# Acetyl-CoA acetyltransferase (yqeF), Pseudomonas putida

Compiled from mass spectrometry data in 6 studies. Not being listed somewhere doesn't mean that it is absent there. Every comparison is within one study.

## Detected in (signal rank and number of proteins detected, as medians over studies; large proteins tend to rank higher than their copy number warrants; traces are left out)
  cultured cells  rank 670 of 2600 (5 studies, 430 to 1300)

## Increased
  rhamnolipid-producing Pseudomonas putida JAG1 (KT2440 derivative) cells grown in M9 mineral medium | acetate vs glucose as sole carbon source | 1.5× (n=5)

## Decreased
  engineered Pseudomonas putida KT2440 strain grown in M9 minimal medium | p-coumarate added to D-alanine and L-malate vs D-alanine and L-malate alone | quantified only in alanine + malate (n=3)
  Pseudomonas putida KT2440 CRISPRi strains engineered for isoprenol production | CRISPRi PP_0368+PP_0812+PP_0813+PP_0815 vs control strain | 2× (n=3)
  Pseudomonas putida KT2440 CRISPRi strains engineered for isoprenol production | CRISPRi PP_0368+PP_0812+PP_0814 vs control strain | 3.7× (n=3)
  Pseudomonas putida KT2440 CRISPRi strains engineered for isoprenol production | CRISPRi PP_0368+PP_0812+PP_0815+PP_2136 vs control strain | 2× (n=3)
  Pseudomonas putida KT2440 CRISPRi strains engineered for isoprenol production | CRISPRi PP_0751+PP_0815+PP_4189 vs control strain | 4.5× (n=3); this study has 3 more such comparisons
  Pseudomonas putida KT2440 cells | 0.5 uM PQQ vs DMSO, start-phase culture | 3.2× (n=4)
  Pseudomonas putida KT2440 cells | 50 uM PQQ vs DMSO, start-phase culture | 3.7× (n=4)